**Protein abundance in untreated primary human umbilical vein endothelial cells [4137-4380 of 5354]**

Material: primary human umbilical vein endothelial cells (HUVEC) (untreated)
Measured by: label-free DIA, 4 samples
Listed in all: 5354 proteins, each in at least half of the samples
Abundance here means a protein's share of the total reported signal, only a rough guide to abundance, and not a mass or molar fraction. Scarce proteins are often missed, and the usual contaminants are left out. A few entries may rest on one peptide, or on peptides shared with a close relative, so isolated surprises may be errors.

rank	symbol	protein	abundance (ppm)
4137	TIMMDC1	Complex I assembly factor TIMMDC1, mitochondrial	19
4138	DCAF8	DDB1- and CUL4-associated factor 8	19
4139	BACE2	Beta-secretase 2	19
4140	URB1	Nucleolar pre-ribosomal-associated protein 1	19
4141	RBM5	RNA-binding protein 5	19
4142	CGGBP1	CGG triplet repeat-binding protein 1	19
4143	TFCP2	Alpha-globin transcription factor CP2	19
4144	NIP7	60S ribosome subunit biogenesis protein NIP7 homolog	19
4145	ARF1	ADP-ribosylation factor 1	19
4146	EXTL2	Exostosin-like 2	19
4147	TM4SF1	Transmembrane 4 L6 family member 1	19
4148	MBD2	Methyl-CpG-binding domain protein 2	19
4149	PIP4K2B	Phosphatidylinositol 5-phosphate 4-kinase type-2 beta	19
4150	CCN1	CCN family member 1	19
4151	QPCTL	Glutaminyl-peptide cyclotransferase-like protein	19
4152	GTF3C5	General transcription factor 3C polypeptide 5	19
4153	NRCAM	Neuronal cell adhesion molecule	19
4154	DOP1A	Protein DOP1A	19
4155	SRCAP	Helicase SRCAP	19
4156	TP53BP2	Apoptosis-stimulating of p53 protein 2	19
4157	PHLDB1	Pleckstrin homology-like domain family B member 1	19
4158	ENO3	Beta-enolase	19
4159	CASK	Peripheral plasma membrane protein CASK	19
4160	PI4KA	Phosphatidylinositol 4-kinase alpha	19
4161	MRPL57	Large ribosomal subunit protein mL63	18
4162	NFYB	Nuclear transcription factor Y subunit beta	18
4163	TRUB1	Pseudouridylate synthase TRUB1	18
4164	MAPK8	Mitogen-activated protein kinase 8	18
4165	NAGPA	N-acetylglucosamine-1-phosphodiester alpha-N-acetylglucosaminidase	18
4166	CDH11	Cadherin-11	18
4167	DCLK1	Serine/threonine-protein kinase DCLK1	18
4168	CLK3	Dual specificity protein kinase CLK3	18
4169	TLE3	Transducin-like enhancer protein 3	18
4170	CPT2	Carnitine O-palmitoyltransferase 2, mitochondrial	18
4171	LGALS7	Galectin-7	18
4172	WRN	Bifunctional 3'-5' exonuclease/ATP-dependent helicase WRN	18
4173	RAPH1	Ras-associated and pleckstrin homology domains-containing protein 1	18
4174	PNKP	Bifunctional polynucleotide phosphatase/kinase	18
4175	TANK	TRAF family member-associated NF-kappa-B activator	18
4176	METTL26	Methyltransferase-like 26	18
4177	LMCD1	LIM and cysteine-rich domains protein 1	18
4178	MAP2K4	Dual specificity mitogen-activated protein kinase kinase 4	18
4179	LDAH	Lipid droplet-associated hydrolase	18
4180	SMYD5	Protein-lysine N-trimethyltransferase SMYD5	18
4181	GEMIN6	Gem-associated protein 6	18
4182	DDX55	ATP-dependent RNA helicase DDX55	18
4183	FYN	Tyrosine-protein kinase Fyn	18
4184	ADNP	Activity-dependent neuroprotector homeobox protein	18
4185	SPC25	Kinetochore protein Spc25	18
4186	MRPL33	Large ribosomal subunit protein bL33m	18
4187	ODR4	Protein odr-4 homolog	18
4188	NOL10	Nucleolar protein 10	18
4189	ATE1	Arginyl-tRNA--protein transferase 1	18
4190	ADAM17	Disintegrin and metalloproteinase domain-containing protein 17	18
4191	MNAT1	CDK-activating kinase assembly factor MAT1	18
4192	NFIC	Nuclear factor 1 C-type	18
4193	GPR107	Protein GPR107	18
4194	NFS1	Cysteine desulfurase	18
4195	MTFP1	Mitochondrial fission process protein 1	18
4196	TBC1D10B	TBC1 domain family member 10B	18
4197	PRKAR2B	cAMP-dependent protein kinase type II-beta regulatory subunit	18
4198	PPWD1	Peptidylprolyl isomerase domain and WD repeat-containing protein 1	18
4199	OSBPL8	Oxysterol-binding protein-related protein 8	18
4200	POLR2D	DNA-directed RNA polymerase II subunit RPB4	18
4201	YIPF6	Protein YIPF6	18
4202	PREX2	Phosphatidylinositol 3,4,5-trisphosphate-dependent Rac exchanger 2 protein	18
4203	PTRH1	Peptidyl-tRNA hydrolase	18
4204	RPP40	Ribonuclease P protein subunit p40	18
4205	MZT2B	Mitotic-spindle organizing protein 2B	18
4206	TMA16	Translation machinery-associated protein 16	18
4207	NMD3	60S ribosomal export protein NMD3	18
4208	SLC1A4	Neutral amino acid transporter A	18
4209	DPAGT1	UDP-N-acetylglucosamine--dolichyl-phosphate N-acetylglucosaminephosphotransferase	18
4210	COL8A1	Collagen alpha-1(VIII) chain	18
4211	LARS2	Leucine--tRNA ligase, mitochondrial	18
4212	ADAM9	Disintegrin and metalloproteinase domain-containing protein 9	18
4213	NKAP	NF-kappa-B-activating protein	18
4214	CAPN5	Calpain-5	18
4215	TFB2M	Dimethyladenosine transferase 2, mitochondrial	18
4216	ATG9A	Autophagy-related protein 9A	18
4217	STRIP1	Striatin-interacting protein 1	18
4218	SCAF8	SR-related and CTD-associated factor 8	18
4219	COX7A2L	Cytochrome c oxidase subunit 7A2-like, mitochondrial	18
4220	COIL	Coilin	18
4221	GTF2E2	Transcription initiation factor IIE subunit beta	18
4222	MOB2	MOB kinase activator 2	18
4223	RSRC2	Arginine/serine-rich coiled-coil protein 2	18
4224	SH3D19	SH3 domain-containing protein 19	18
4225	SELENOI	Ethanolaminephosphotransferase 1	18
4226	C6orf120	UPF0669 protein C6orf120	18
4227	MVK	Mevalonate kinase	18
4228	VWA5A	von Willebrand factor A domain-containing protein 5A	18
4229	DNAJC19	Mitochondrial import inner membrane translocase subunit TIM14	18
4230	TMED8	Protein TMED8	18
4231	COX6A1	Cytochrome c oxidase subunit 6A1, mitochondrial	18
4232	RAB43	Ras-related protein Rab-43	18
4233	PC	Pyruvate carboxylase, mitochondrial	18
4234	EDEM3	ER degradation-enhancing alpha-mannosidase-like protein 3	18
4235	TAF10	Transcription initiation factor TFIID subunit 10	18
4236	EIPR1	EARP and GARP complex-interacting protein 1	18
4237	SCAMP1	Secretory carrier-associated membrane protein 1	18
4238	TRAPPC4	Trafficking protein particle complex subunit 4	18
4239	DBR1	Lariat debranching enzyme	18
4240	EP400	E1A-binding protein p400	18
4241	SCAF11	Protein SCAF11	18
4242	SRGN	Serglycin	18
4243	PCDH10	Protocadherin-10	18
4244	RNF185	E3 ubiquitin-protein ligase RNF185	18
4245	SNAPIN	SNARE-associated protein Snapin	18
4246	XRCC4	DNA repair protein XRCC4	18
4247	TSPAN14	Tetraspanin-14	18
4248	MFN1	Mitofusin-1	18
4249	NEXN	Nexilin	18
4250	UBTD1	Ubiquitin domain-containing protein 1	18
4251	GSKIP	GSK3B-interacting protein	18
4252	SEL1L	Protein sel-1 homolog 1	17
4253	SPATS2L	SPATS2-like protein	17
4254	PPP1R21	Protein phosphatase 1 regulatory subunit 21	17
4255	RIDA	2-iminobutanoate/2-iminopropanoate deaminase	17
4256	ACSS2	Acetyl-coenzyme A synthetase, cytoplasmic	17
4257	EPN3	Epsin-3	17
4258	CAMSAP2	Calmodulin-regulated spectrin-associated protein 2	17
4259	RBM7	RNA-binding protein 7	17
4260	HECTD3	E3 ubiquitin-protein ligase HECTD3	17
4261	PCDH1	Protocadherin-1	17
4262	TSPAN6	Tetraspanin-6	17
4263	DHX40	Probable ATP-dependent RNA helicase DHX40	17
4264	PSMA8	Proteasome subunit alpha-type 8	17
4265	TRMT61A	tRNA (adenine(58)-N(1))-methyltransferase catalytic subunit TRMT61A	17
4266	SNF8	Vacuolar-sorting protein SNF8	17
4267	ERC2	ERC protein 2	17
4268	STK38L	Serine/threonine-protein kinase 38-like	17
4269	ERCC3	General transcription and DNA repair factor IIH helicase/translocase subunit XPB	17
4270	DHFR	Dihydrofolate reductase	17
4271	USP3	Ubiquitin carboxyl-terminal hydrolase 3	17
4272	MRPL53	Large ribosomal subunit protein mL53	17
4273	TSPAN4	Tetraspanin-4	17
4274	RBBP9	Serine hydrolase RBBP9	17
4275	MTMR2	Phosphatidylinositol-3,5-bisphosphate 3-phosphatase MTMR2	17
4276	LEMD3	Inner nuclear membrane protein Man1	17
4277	TAP2	Antigen peptide transporter 2	17
4278	NAA20	N-alpha-acetyltransferase 20	17
4279	PLSCR1	Phospholipid scramblase 1	17
4280	ENPP4	Bis(5'-adenosyl)-triphosphatase ENPP4	17
4281	BNIP1	Vesicle transport protein SEC20	17
4282	LPGAT1	Acyl-CoA:lysophosphatidylglycerol acyltransferase 1	17
4283	TOE1	Target of EGR1 protein 1	17
4284	TSC22D4	TSC22 domain family protein 4	17
4285	PELO	Protein pelota homolog	17
4286	RTF2	Replication termination factor 2	17
4287	TPBG	Trophoblast glycoprotein	17
4288	NOL7	U3 small nucleolar RNA-associated protein NOL7	17
4289	DOLPP1	Dolichyldiphosphatase 1	17
4290	C4A/C4B	Complement C4-A	17
4291	THY1	Thy-1 membrane glycoprotein	17
4292	ZFYVE21	Zinc finger FYVE domain-containing protein 21	17
4293	CORO1A	Coronin-1A	17
4294	MORF4L1	Mortality factor 4-like protein 1	17
4295	LACTB2	Endoribonuclease LACTB2	17
4296	CAMK1	Calcium/calmodulin-dependent protein kinase type 1	17
4297	MRGBP	MRG/MORF4L-binding protein	17
4298	KIF15	Kinesin-like protein KIF15	17
4299	CDKN2AIPNL	CDKN2AIP N-terminal-like protein	17
4300	RBM12B	RNA-binding protein 12B	17
4301	GPKOW	G-patch domain and KOW motifs-containing protein	17
4302	SSU72	RNA polymerase II subunit A C-terminal domain phosphatase SSU72	17
4303	RAB11FIP5	Rab11 family-interacting protein 5	17
4304	GGT5	Glutathione hydrolase 5 proenzyme	17
4305	ZNF622	Cytoplasmic 60S subunit biogenesis factor ZNF622	17
4306	TTC38	Tetratricopeptide repeat protein 38	17
4307	BCKDK	Branched-chain alpha-ketoacid dehydrogenase kinase	17
4308	CERT1	Ceramide transfer protein	17
4309	PHKG2	Phosphorylase b kinase gamma catalytic chain, liver/testis isoform	17
4310	ZNFX1	NFX1-type zinc finger-containing protein 1	17
4311	DHODH	Dihydroorotate dehydrogenase (quinone), mitochondrial	17
4312	NUDT14	Uridine diphosphate glucose pyrophosphatase NUDT14	17
4313	SLC25A12	Electrogenic aspartate/glutamate antiporter SLC25A12, mitochondrial	17
4314	NCS1	Neuronal calcium sensor 1	17
4315	BCAP29	B-cell receptor-associated protein 29	17
4316	IGSF22	Immunoglobulin superfamily member 22	17
4317	CELF2	CUGBP Elav-like family member 2	17
4318	DDX49	Probable ATP-dependent RNA helicase DDX49	17
4319	CHST14	Carbohydrate sulfotransferase 14	17
4320	FRMD6	FERM domain-containing protein 6	17
4321	MMGT1	ER membrane protein complex subunit 5	17
4322	TNS2	Tensin-2	16
4323	BAK1	Bcl-2 homologous antagonist/killer	16
4324	PDCD2L	Programmed cell death protein 2-like	16
4325	ELMOD2	ELMO domain-containing protein 2	16
4326	PEDS1	Plasmanylethanolamine desaturase 1	16
4327	POGLUT1	Protein O-glucosyltransferase 1	16
4328	VPS26C	Vacuolar protein sorting-associated protein 26C	16
4329	MRPL32	Large ribosomal subunit protein bL32m	16
4330	SLC35F6	Solute carrier family 35 member F6	16
4331	CAMLG	Guided entry of tail-anchored proteins factor CAMLG	16
4332	COG2	Conserved oligomeric Golgi complex subunit 2	16
4333	IKBKB	Inhibitor of nuclear factor kappa-B kinase subunit beta	16
4334	TMEM106B	Transmembrane protein 106B	16
4335	CDK13	Cyclin-dependent kinase 13	16
4336	SZRD1	SUZ RNA-binding domain-containing	16
4337	DECR2	Peroxisomal 2,4-dienoyl-CoA reductase [(3E)-enoyl-CoA-producing]	16
4338	MTG1	Mitochondrial ribosome-associated GTPase 1	16
4339	POLR2J/POLR2J2/POLR2J3	DNA-directed RNA polymerase II subunit RPB11-a	16
4340	ARMC8	Armadillo repeat-containing protein 8	16
4341	PPDPF	Pancreatic progenitor cell differentiation and proliferation factor	16
4342	AGPAT1	1-acyl-sn-glycerol-3-phosphate acyltransferase alpha	16
4343	VPS37B	Vacuolar protein sorting-associated protein 37B	16
4344	MRPL52	Large ribosomal subunit protein mL52	16
4345	CLN6	Ceroid-lipofuscinosis neuronal protein 6	16
4346	GTF3C1	General transcription factor 3C polypeptide 1	16
4347	DNAJC1	DnaJ homolog subfamily C member 1	16
4348	CASP2	Caspase-2	16
4349	NADSYN1	Glutamine-dependent NAD(+) synthetase	16
4350	GTF2E1	General transcription factor IIE subunit 1	16
4351	PLA2G4C	Cytosolic phospholipase A2 gamma	16
4352	PSMB10	Proteasome subunit beta type-10	16
4353	PABIR3	PABIR family member 1	16
4354	RIPK1	Receptor-interacting serine/threonine-protein kinase 1	16
4355	PIH1D1	PIH1 domain-containing protein 1	16
4356	CD44	CD44 antigen	16
4357	DCP1A	mRNA-decapping enzyme 1A	16
4358	ABCB7	Iron-sulfur clusters transporter ABCB7, mitochondrial	16
4359	NAT14	Probable N-acetyltransferase 14	16
4360	MMP1	Interstitial collagenase	16
4361	DDX41	Probable ATP-dependent RNA helicase DDX41	16
4362	CUTC	Copper homeostasis protein cutC homolog	16
4363	LTN1	E3 ubiquitin-protein ligase listerin	16
4364	SCLY	Selenocysteine lyase	16
4365	RSL24D1	Probable ribosome biogenesis protein RLP24	16
4366	PANK4	4'-phosphopantetheine phosphatase	16
4367	RBBP5	Retinoblastoma-binding protein 5	16
4368	GET1	Guided entry of tail-anchored proteins factor 1	16
4369	CD58	Lymphocyte function-associated antigen 3	16
4370	NEU1	Sialidase-1	16
4371	EGLN1	Egl nine homolog 1	16
4372	MTMR9	Myotubularin-related protein 9	16
4373	LAMB2	Laminin subunit beta-2	16
4374	PEX19	Peroxisomal biogenesis factor 19	16
4375	NEGR1	Neuronal growth regulator 1	16
4376	SAAL1	Protein SAAL1	16
4377	PPIL3	Peptidyl-prolyl cis-trans isomerase-like 3	16
4378	ZCCHC3	Zinc finger CCHC domain-containing protein 3	16
4379	DLG5	Disks large homolog 5	16
4380	PAM16	Mitochondrial import inner membrane translocase subunit TIM16	16